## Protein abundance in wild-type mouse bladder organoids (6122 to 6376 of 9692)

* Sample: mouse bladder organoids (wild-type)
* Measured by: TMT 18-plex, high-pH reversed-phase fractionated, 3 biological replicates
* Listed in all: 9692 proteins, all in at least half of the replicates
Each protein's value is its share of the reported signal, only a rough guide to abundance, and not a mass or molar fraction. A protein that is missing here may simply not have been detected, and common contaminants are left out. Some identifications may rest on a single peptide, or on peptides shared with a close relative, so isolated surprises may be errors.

| Gene name | Protein id | Description | Amount (ppm) |
| --- | --- | --- | --- |
| Golm2 | Q6P2L7 | Protein GOLM2 | 11 |
| Cracr2a | Q3UP38 | EF-hand calcium-binding domain-containing protein 4B | 11 |
| Ckap2l | Q7TS74 | Cytoskeleton-associated protein 2-like | 11 |
| Lmbrd1 | Q8K0B2 | Lysosomal cobalamin transport escort protein LMBD1 | 11 |
| Krt20 | Q9D312 | Keratin, type I cytoskeletal 20 | 11 |
| Pias4 | Q9JM05 | E3 SUMO-protein ligase PIAS4 | 11 |
| Mon1b | Q8BMQ8 | Vacuolar fusion protein MON1 homolog B | 11 |
| Dcaf6 | Q9DC22 | DDB1- and CUL4-associated factor 6 | 11 |
| Tbc1d25 | A1A5B6 | TBC1 domain family member 25 | 11 |
| Gtpbp8 | Q9CY28 | GTP-binding protein 8 | 11 |
| Tle5 | P63002 | TLE family member 5 | 11 |
| Lipt1 | Q8VCM4 | Lipoyl amidotransferase LIPT1, mitochondrial | 11 |
| Apobec3 | E9QMH1 | DNA dC->dU-editing enzyme APOBEC-3 | 11 |
| Rsl1 | Q7M6Y1 | Regulator of sex limited protein 1 | 11 |
| Ticrr | Q8BQ33 | Treslin | 11 |
| Tfb2m | Q3TL26 | Dimethyladenosine transferase 2, mitochondrial | 11 |
| Sass6 | Q80UK7 | Spindle assembly abnormal protein 6 homolog | 11 |
| Nfatc2ip | O09130 | NFATC2-interacting protein | 11 |
| Nkiras2 | Q9CR56 | NF-kappa-B inhibitor-interacting Ras-like protein 2 | 11 |
| Npcd | F8VQB8 | Neuronal pentraxin chromo domain | 11 |
| Vhl | P40338 | von Hippel-Lindau disease tumor suppressor | 11 |
| Gla | P51569 | Alpha-galactosidase A | 11 |
| N4bp2 | F8VQG7 | NEDD4-binding protein 2 | 11 |
| Parp10 | Q8CIE4 | Protein mono-ADP-ribosyltransferase PARP10 | 11 |
| Bspry | Q80YW5 | B box and SPRY domain-containing protein | 11 |
| Flrt3 | Q8BGT1 | Leucine-rich repeat transmembrane protein FLRT3 | 11 |
| Borcs8 | Q9D6Y4 | BLOC-1-related complex subunit 8 | 11 |
| Ndufa1 | O35683 | NADH dehydrogenase [ubiquinone] 1 alpha subcomplex subunit 1 | 11 |
| Cldn34a | G3UW52 | Claudin 34A | 11 |
| Pdcd2l | Q8C5N5 | Programmed cell death protein 2-like | 11 |
| Slc25a32 | Q3T9D8 | Mitochondrial folate transporter/carrier | 11 |
| Vti1a | O89116 | Vesicle transport through interaction with t-SNAREs homolog 1A | 11 |
| Ubtd1 | Q91WB7 | Ubiquitin domain-containing protein 1 | 11 |
| Aebp2 | Q9Z248 | Zinc finger protein AEBP2 | 11 |
| Kat5 | A0A494BAP7 | Histone acetyltransferase | 11 |
| Card10 | E9PUV9 | Caspase recruitment domain-containing protein 10 | 11 |
| Rmnd5a | Q80YQ8 | E3 ubiquitin-protein ligase RMND5A | 11 |
| Zfpl1 | A0A494B9Y9 | Zinc finger protein-like 1 | 11 |
| Ptprg | Q05909 | Receptor-type tyrosine-protein phosphatase gamma | 11 |
| Sema4c | Q64151 | Semaphorin-4C | 11 |
| Mgat4a | Q812G0 | Alpha-1,3-mannosyl-glycoprotein 4-beta-N-acetylglucosaminyltransferase A | 11 |
| Mblac2 | Q8BL86 | Acyl-coenzyme A thioesterase MBLAC2 | 11 |
| Ccna2 | P51943 | Cyclin-A2 | 11 |
| Prdm15 | E9Q8T2 | PR domain zinc finger protein 15 | 11 |
| Dhx33 | Q80VY9 | ATP-dependent RNA helicase DHX33 | 11 |
| Ccnd2 | P30280 | G1/S-specific cyclin-D2 | 11 |
| Tnip1 | D3Z2W0 | TNFAIP3-interacting protein 1 | 11 |
| Lsm11 | Q8BUV6 | U7 snRNA-associated Sm-like protein LSm11 | 11 |
| Psca | P57096 | Prostate stem cell antigen | 11 |
| Gpam | Q61586 | Glycerol-3-phosphate acyltransferase 1, mitochondrial | 11 |
| Bet1 | O35623 | BET1 homolog | 11 |
| Dusp6 | Q9DBB1 | Dual specificity protein phosphatase 6 | 11 |
| Slc20a2 | Q80UP8 | Sodium-dependent phosphate transporter 2 | 11 |
| Pla2g15 | Q8VEB4 | Lysosomal phospholipase A and acyltransferase | 11 |
| Bloc1s5 | Q8R015 | Biogenesis of lysosome-related organelles complex 1 subunit 5 | 11 |
| Mfsd6 | D3Z183 | Major facilitator superfamily domain-containing protein 6 | 11 |
| Bfar | Q8R079 | Bifunctional apoptosis regulator | 11 |
| Brca1 | P48754 | Breast cancer type 1 susceptibility protein homolog | 11 |
| Znf800 | Q0VEE6 | Zinc finger protein 800 | 11 |
| Zfp292 | Q9Z2U2 | Zinc finger protein 292 | 11 |
| Cebpzos | Q8BTE5 | Protein CEBPZOS | 11 |
| Wdr55 | Q9CX97 | WD repeat-containing protein 55 | 11 |
| Ctdspl | P58465 | CTD small phosphatase-like protein | 11 |
| Elovl4 | Q9EQC4 | Very long chain fatty acid elongase 4 | 11 |
| Miga2 | Q8BK03 | Mitoguardin 2 | 11 |
| Abhd2 | Q9QXM0 | Monoacylglycerol lipase ABHD2 | 11 |
| Gfod1 | Q3UHD2 | Glucose-fructose oxidoreductase domain-containing protein 1 | 11 |
| 4931429L15Rik | E9PVU2 | RIKEN cDNA 4931429L15 gene | 11 |
| Sparc | A0A1L1SSH9 | Osteonectin | 11 |
| Gna15 | P30678 | Guanine nucleotide-binding protein subunit alpha-15 | 11 |
| Zfp106 | E9Q7S1 | Zinc finger protein 106 | 11 |
| Cryl1 | Q99KP3 | Lambda-crystallin homolog | 11 |
| Atg13 | Q91YI1 | Autophagy-related protein 13 | 11 |
| Nufip1 | Q9QXX8 | FMR1-interacting protein NUFIP1 | 11 |
| Kifc1 | Q9QWT9 | Kinesin-like protein KIFC1 | 11 |
| Ints15 | Q8BGA7 | Integrator complex subunit 15 | 11 |
| Tet3 | A0A5K1VVP6 | Methylcytosine dioxygenase TET | 11 |
| Pgpep1 | Q9ESW8 | Pyroglutamyl-peptidase 1 | 11 |
| Zer1 | Q80ZJ6 | Protein zer-1 homolog | 11 |
| Nsmce1 | A0A0R4J0C0 | Non-structural maintenance of chromosomes element 1 homolog | 11 |
| Aamdc | Q8R0P4 | Mth938 domain-containing protein | 11 |
| Gli3 | Q61602 | Transcriptional activator GLI3 | 11 |
| Thbs2 | Q03350 | Thrombospondin-2 | 11 |
| Iqcb1 | Q8BP00 | IQ calmodulin-binding motif-containing protein 1 | 11 |
| Sytl2 | A0A5F8MPH5 | Synaptotagmin-like protein 2 | 11 |
| Vgll4 | Q80V24 | Transcription cofactor vestigial-like protein 4 | 11 |
| Nudt8 | Q9CR24 | Mitochondrial coenzyme A diphosphatase NUDT8 | 11 |
| Gne | Q3UW64 | Bifunctional UDP-N-acetylglucosamine 2-epimerase/N-acetylmannosamine kinase | 11 |
| Zc3h12a | Q5D1E7 | Endoribonuclease ZC3H12A | 11 |
| Fmnl3 | Q6ZPF4 | Formin-like protein 3 | 11 |
| Nek4 | Q9Z1J2 | Serine/threonine-protein kinase Nek4 | 11 |
| Atg9a | A0A087WP33 | Autophagy-related protein 9 | 11 |
| Nhp2 | Q9CRB2 | H/ACA ribonucleoprotein complex subunit 2 | 11 |
| Tmem30b | Q8BHG3 | Cell cycle control protein 50B | 11 |
| Otud3 | B1AZ99 | OTU domain-containing protein 3 | 11 |
| Zkscan1 | Q8BGS3 | Zinc finger protein with KRAB and SCAN domains 1 | 11 |
| Tmprss11e | Q5S248 | Transmembrane protease serine 11E | 11 |
| P3h1 | Q3V1T4 | Prolyl 3-hydroxylase 1 | 11 |
| Chek1 | O35280 | Serine/threonine-protein kinase Chk1 | 11 |
| Snx13 | E9QNG6 | Sorting nexin-13 | 11 |
| Plekhn1 | E9QP36 | Probable pleckstrin homology domain-containing family N member 1 | 11 |
| Mef2a | Q60929 | Myocyte-specific enhancer factor 2A | 11 |
| Gxylt1 | Q3UHH8 | Glucoside xylosyltransferase 1 | 11 |
| Mrpl32 | Q9DCI9 | Large ribosomal subunit protein bL32m | 11 |
| Dffa | O54786 | DNA fragmentation factor subunit alpha | 11 |
| Rabif | Q91X96 | Guanine nucleotide exchange factor MSS4 | 11 |
| Slc25a40 | Q8BGP6 | Mitochondrial glutathione transporter SLC25A40 | 11 |
| Wdr74 | Q8VCG3 | WD repeat-containing protein 74 | 11 |
| Ppp1r14b | A0A494B933 | Protein phosphatase 1 regulatory subunit 14B | 11 |
| Flcn | Q8QZS3 | Folliculin | 11 |
| Rassf6 | Q80UQ2 | Ras association domain-containing protein 6 | 11 |
| Stambpl1 | Q76N33 | AMSH-like protease | 11 |
| Samd1 | D3YXK1 | Sterile alpha motif domain-containing protein 1 | 11 |
| Yod1 | Q8CB27 | Ubiquitin thioesterase OTU1 | 11 |
| Clcn7 | E9PYL4 | Chloride channel protein | 11 |
| Plac9a | V9GXX6 | Placenta specific 9a | 11 |
| Hgsnat | Q3UDW8 | Heparan-alpha-glucosaminide N-acetyltransferase | 10 |
| Cpped1 | Q8BFS6 | Serine/threonine-protein phosphatase CPPED1 | 10 |
| Rdh12 | Q8BYK4 | Retinol dehydrogenase 12 | 10 |
| Pja1 | O55176 | E3 ubiquitin-protein ligase Praja-1 | 10 |
| Rps6kc1 | Q8BLK9 | Ribosomal protein S6 kinase delta-1 | 10 |
| Abca7 | E9Q6G4 | ATP-binding cassette sub-family A member 7 | 10 |
| Cldnd1 | Q9CQX5 | Claudin domain-containing protein 1 | 10 |
| Hacl1 | Q9QXE0 | 2-hydroxyacyl-CoA lyase 1 | 10 |
| Exosc4 | Q921I9 | Exosome complex component RRP41 | 10 |
| Cars2 | Q8BYM8 | Probable cysteine--tRNA ligase, mitochondrial | 10 |
| Tcf3 | E9PWE4 | Transcription factor E2-alpha | 10 |
| Rnd3 | P61588 | Rho-related GTP-binding protein RhoE | 10 |
| Alg10b | Q3UGP8 | Dol-P-Glc:Glc(2)Man(9)GlcNAc(2)-PP-Dol alpha-1,2-glucosyltransferase | 10 |
| Ercc1 | P07903 | DNA excision repair protein ERCC-1 | 10 |
| Glmp | H9H9R4 | Glycosylated lysosomal membrane protein | 10 |
| Gorasp1 | Q91X51 | Golgi reassembly-stacking protein 1 | 10 |
| Nckipsd | Q9ESJ4 | NCK-interacting protein with SH3 domain | 10 |
| Sidt2 | Q8CIF6 | SID1 transmembrane family member 2 | 10 |
| Dck | P43346 | Deoxycytidine kinase | 10 |
| Plpp3 | Q99JY8 | Phospholipid phosphatase 3 | 10 |
| Drosha | Q5HZJ0 | Ribonuclease 3 | 10 |
| Pygo2 | Q3V113 | Pygopus 2 | 10 |
| Q8VE95 | Q8VE95 | UPF0598 protein C8orf82 homolog | 10 |
| Lrp5 | Q91VN0 | Low-density lipoprotein receptor-related protein 5 | 10 |
| Degs1 | O09005 | Sphingolipid delta(4)-desaturase DES1 | 10 |
| Timm29 | Q8BGX2 | Mitochondrial import inner membrane translocase subunit Tim29 | 10 |
| Arf2 | Q8BSL7 | ADP-ribosylation factor 2 | 10 |
| C2cd5 | Q7TPS5 | C2 domain-containing protein 5 | 10 |
| Snx30 | Q8CE50 | Sorting nexin-30 | 10 |
| Srf | Q9JM73 | Serum response factor | 10 |
| Tmem238 | A9JSM3 | Transmembrane protein 238 | 10 |
| Alkbh8 | Q80Y20 | tRNA (carboxymethyluridine(34)-5-O)-methyltransferase ALKBH8 | 10 |
| Ilvbl | Q8BU33 | 2-hydroxyacyl-CoA lyase 2 | 10 |
| Polr3g | Q6NXY9 | DNA-directed RNA polymerase III subunit RPC7 | 10 |
| Lrp4 | Q8VI56 | Low-density lipoprotein receptor-related protein 4 | 10 |
| Qtrt1 | Q9JMA2 | Queuine tRNA-ribosyltransferase catalytic subunit 1 | 10 |
| Slco4a1 | Q8K078 | Solute carrier organic anion transporter family member 4A1 | 10 |
| Cebpb | P28033 | CCAAT/enhancer-binding protein beta | 10 |
| Zc3hc1 | H3BKM2 | Nuclear-interacting partner of ALK | 10 |
| PcgF3 | Q8BTQ0 | Polycomb group RING finger protein 3 | 10 |
| Rrp36 | A0A3B2WB30 | Ribosomal RNA-processing protein 36 homolog | 10 |
| Pfkfb4 | Q6DTY7 | 6-phosphofructo-2-kinase/fructose-2,6-bisphosphatase 4 | 10 |
| Pus3 | Q9JI38 | tRNA pseudouridine(38/39) synthase | 10 |
| Pigo | Q9JJI6 | GPI ethanolamine phosphate transferase 3, catalytic subunit | 10 |
| Atpaf2 | Q91YY4 | ATP synthase mitochondrial F1 complex assembly factor 2 | 10 |
| Lpar6 | Q8BMC0 | Lysophosphatidic acid receptor 6 | 10 |
| Slc67a1 | Q78KK3 | Solute carrier family 22 member 18 | 10 |
| Fry | E9Q8I9 | Protein furry homolog | 10 |
| Pstk | Q8BP74 | L-seryl-tRNA(Sec) kinase | 10 |
| Wdr90 | Q6ZPG2 | WD repeat-containing protein 90 | 10 |
| Map3k11 | Q80XI6 | Mitogen-activated protein kinase kinase kinase 11 | 10 |
| Sos2 | S4R2C4 | Son of sevenless homolog 2 | 10 |
| Lin9 | A0A0A6YWD3 | Protein lin-9 homolog | 10 |
| Ino80c | Q8BHA0 | INO80 complex subunit C | 10 |
| Mbtps2 | Q8CHX6 | Membrane-bound transcription factor site-2 protease | 10 |
| Plekhg5 | B1AS67 | Pleckstrin homology domain-containing family G member 5 | 10 |
| Kics2 | Q6P1I3 | KICSTOR subunit 2 | 10 |
| Fam234a | Q8C0Z1 | Protein FAM234A | 10 |
| Fcrla | F7DEW9 | Fc receptor-like A | 10 |
| Pip4k2a | O70172 | Phosphatidylinositol 5-phosphate 4-kinase type-2 alpha | 10 |
| Znf654 | Q9DAU9 | Zinc finger protein 654 | 10 |
| Dhx35 | Q8K1G9 | RNA helicase | 10 |
| Inpp5k | Q8C5L6 | Inositol polyphosphate 5-phosphatase K | 10 |
| Tpra1 | Q99MU1 | Transmembrane protein adipocyte-associated 1 | 10 |
| Epb41l4a | P52963 | Band 4.1-like protein 4A | 10 |
| Rassf7 | Q9DD19 | Ras association domain-containing protein 7 | 10 |
| Rcc1l | Q9CYF5 | RCC1-like G exchanging factor-like protein | 10 |
| Aurkb | O70126 | Aurora kinase B | 10 |
| Rap2a | Q80ZJ1 | Ras-related protein Rap-2a | 10 |
| Ndufb2 | Q9CPU2 | NADH dehydrogenase [ubiquinone] 1 beta subcomplex subunit 2, mitochondrial | 10 |
| Mthfd2l | D3YZG8 | Bifunctional methylenetetrahydrofolate dehydrogenase/cyclohydrolase 2, mitochondrial | 10 |
| Vma21 | Q78T54 | Vacuolar ATPase assembly integral membrane protein Vma21 | 10 |
| S100a3 | P62818 | Protein S100-A3 | 10 |
| Dapl1 | Q9D757 | Death-associated protein-like 1 | 10 |
| Phf8 | Q80TJ7 | Histone lysine demethylase PHF8 | 10 |
| B9d1 | Q9R1S0 | B9 domain-containing protein 1 | 10 |
| Sema4d | O09126 | Semaphorin-4D | 10 |
| Tnfaip3 | Q60769 | Tumor necrosis factor alpha-induced protein 3 | 10 |
| Kcnn4 | O89109 | Intermediate conductance calcium-activated potassium channel protein 4 | 10 |
| Tab2 | Q99K90 | TGF-beta-activated kinase 1 and MAP3K7-binding protein 2 | 10 |
| Tmc5 | Q32NZ6 | Transmembrane channel-like protein 5 | 10 |
| Tdp2 | Q9JJX7 | Tyrosyl-DNA phosphodiesterase 2 | 10 |
| Ppp2r5b | Q6PD28 | Serine/threonine-protein phosphatase 2A 56 kDa regulatory subunit beta isoform | 10 |
| Klf16 | P58334 | Krueppel-like factor 16 | 10 |
| Abca2 | A2AJ26 | ATP-binding cassette sub-family A member 2 | 10 |
| Gpr108 | Q91WD0 | Protein GPR108 | 10 |
| Gstk1 | Q9DCM2 | Glutathione S-transferase kappa 1 | 10 |
| Efcab14 | A2A8T9 | EF-hand calcium-binding domain-containing protein 14 | 9.9 |
| Stard7 | Q8R1R3 | StAR-related lipid transfer protein 7, mitochondrial | 9.9 |
| Zcrb1 | Q9CZ96 | Zinc finger CCHC-type and RNA-binding motif-containing protein 1 | 9.9 |
| Ccdc85c | E9Q6B2 | Coiled-coil domain-containing protein 85C | 9.9 |
| Scamp2 | Q9ERN0 | Secretory carrier-associated membrane protein 2 | 9.9 |
| Lyset | Q8BH26 | Lysosomal enzyme trafficking factor | 9.9 |
| Samd4a | Q8CBY1 | Protein Smaug homolog 1 | 9.9 |
| Ing5 | Q9D8Y8 | Inhibitor of growth protein 5 | 9.9 |
| Dennd1a | Q8K382 | DENN domain-containing protein 1A | 9.9 |
| Ciao2a | Q9DCL2 | Cytosolic iron-sulfur assembly component 2A | 9.9 |
| Psd4 | Q8BLR5 | PH and SEC7 domain-containing protein 4 | 9.9 |
| Mrfap1 | Q9CQL7 | MORF4 family-associated protein 1 | 9.9 |
| Casp2 | P29594 | Caspase-2 | 9.9 |
| Ifrd2 | Q9D8U0 | Interferon-related developmental regulator 2 | 9.8 |
| Adnp2 | Q8CHC8 | Activity-dependent neuroprotector homeobox protein 2 | 9.8 |
| Gfer | A0A3Q4EGL6 | Sulfhydryl oxidase | 9.8 |
| Klhdc10 | Q6PAR0 | Kelch domain-containing protein 10 | 9.8 |
| Ankrd54 | Q91WK7 | Ankyrin repeat domain-containing protein 54 | 9.8 |
| Ttc14 | Q9CSP9 | Tetratricopeptide repeat protein 14 | 9.8 |
| Tbc1d24 | Q3UUG6 | TBC1 domain family member 24 | 9.8 |
| Psd3 | A0A1D5RMH7 | PH and SEC7 domain-containing protein 3 | 9.8 |
| Tfap2c | A2APA8 | Transcription factor AP-2 gamma | 9.8 |
| Atp2b4 | Q6Q477 | Plasma membrane calcium-transporting ATPase 4 | 9.8 |
| Bloc1s3 | Q5U5M8 | Biogenesis of lysosome-related organelles complex 1 subunit 3 | 9.8 |
| Ctdsp1 | P58466 | Carboxy-terminal domain RNA polymerase II polypeptide A small phosphatase 1 | 9.8 |
| Tepsin | B1AXJ1 | AP-4 complex accessory subunit Tepsin | 9.8 |
| Klf13 | Q9JJZ6 | Krueppel-like factor 13 | 9.8 |
| C2cd2l | Q80X80 | Phospholipid transfer protein C2CD2L | 9.8 |
| Klhl25 | Q8R2P1 | Kelch-like protein 25 | 9.8 |
| Ska2 | Q9CR46 | SKA complex subunit 2 | 9.8 |
| Mgat4b | Q812F8 | Alpha-1,3-mannosyl-glycoprotein 4-beta-N-acetylglucosaminyltransferase B | 9.8 |
| Cpeb2 | E9Q5X2 | Cytoplasmic polyadenylation element-binding protein 2 | 9.8 |
| Dzip1l | Q499E4 | Cilium assembly protein DZIP1L | 9.8 |
| Lhpp | Q9D7I5 | Phospholysine phosphohistidine inorganic pyrophosphate phosphatase | 9.7 |
| Znhit2 | Q9QY66 | Zinc finger HIT domain-containing protein 2 | 9.7 |
| Agap1 | Q8BXK8 | Arf-GAP with GTPase, ANK repeat and PH domain-containing protein 1 | 9.7 |
| Aggf1 | Q7TN31 | Angiogenic factor with G patch and FHA domains 1 | 9.7 |
| Ift25 | Q9D6H2 | Intraflagellar transport protein 25 homolog | 9.7 |
| Vldlr | F8WGI9 | Very low-density lipoprotein receptor | 9.7 |
| Fblim1 | Q71FD7 | Filamin-binding LIM protein 1 | 9.7 |
| Ilrun | B2KF52 | Protein ILRUN | 9.7 |
| Hdac7 | Q8C2B3 | Histone deacetylase 7 | 9.7 |
| Dcun1d3 | Q8K0V2 | DCN1-like protein 3 | 9.7 |
| Uqcc1 | Q9CWU6 | Ubiquinol-cytochrome c reductase complex assembly factor 1 | 9.7 |
| Ppp1r37 | Q8BKR5 | Protein phosphatase 1 regulatory subunit 37 | 9.7 |
| Haghl | Q9DB32 | Hydroxyacylglutathione hydrolase-like protein | 9.7 |
| Spc25 | Q3UA16 | Kinetochore protein Spc25 | 9.7 |
| Sgo2a | Q7TSY8 | Shugoshin 2A | 9.7 |
| L3mbtl2 | Q80XB0 | Lethal(3)malignant brain tumor-like protein 2 | 9.6 |
| Pigq | Q3TD14 | Phosphatidylinositol N-acetylglucosaminyltransferase subunit Q | 9.6 |
| Trex1 | Q91XB0 | Three-prime repair exonuclease 1 | 9.6 |
| Mt-Cyb | P00158 | Cytochrome b | 9.6 |